Os10g0491000 (Os10g0491000 protein) in Oryza sativa

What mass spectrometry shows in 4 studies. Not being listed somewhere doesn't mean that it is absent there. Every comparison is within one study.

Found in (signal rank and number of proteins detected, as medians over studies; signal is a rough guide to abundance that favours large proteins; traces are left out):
seedling	#1600 of 4200 (1 study)
leaf	#4000 of 7800 (3 studies, 3300 to 4900)

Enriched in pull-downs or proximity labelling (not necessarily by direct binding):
pull-downs from native extracts of 2-week-old rice seedlings | pull-down from GPX1-overexpressing line vs wild type | 4.6-fold (n=3)